Mus musculus Histone H2A type 3 (H2ac25)

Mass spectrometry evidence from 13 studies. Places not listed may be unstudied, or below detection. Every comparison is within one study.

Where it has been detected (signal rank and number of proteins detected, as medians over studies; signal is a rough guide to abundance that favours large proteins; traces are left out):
* ovary	rank 15 of 5900 (1 study)
* hippocampal graft (Homo sapiens with Mus musculus)	rank 120 of 7600 (1 study)
* frontal cortex	rank 290 of 4200 (1 study)
* fibroblasts	rank 400 of 7900 (1 study)
* thalamus	rank 3600 of 8800 (1 study)
* colon epithelial cells	rank 3700 of 6800 (1 study)
* B16-F10 cells	rank 4300 of 7400 (1 study)
* embryo head	rank 4900 of 7400 (1 study)

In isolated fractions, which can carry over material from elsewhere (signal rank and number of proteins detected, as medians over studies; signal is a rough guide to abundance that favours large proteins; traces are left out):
* retina outer nuclear layer, outer nuclear layer	rank 13 of 3200 (1 study)
* retina photoreceptor segments, photoreceptor segments	rank 120 of 3000 (1 study)

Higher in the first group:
* decellularized extracellular matrix of colon from mice | DSS colitis day 10 vs healthy | 2.1x (n=5)
* decellularized extracellular matrix of colon from mice | DSS colitis day 38 vs healthy | 4.1x (n=5)
* liver of Ldlr-deficient mice | high-fat diet vs regular chow diet, 6 months | 2.6x (n=6)
* striatum of mice | R6/2 vs non-carrier, both with astrocyte-targeted ZFP | 2.2x (n=3)

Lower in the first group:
* mouse NIH-3T3 fibroblasts | valinomycin vs vehicle | 1.5x (n=3)

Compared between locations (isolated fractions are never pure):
* Mus musculus | outer nuclear layer vs photoreceptor segments, in control mice | 6.2x higher (n=6)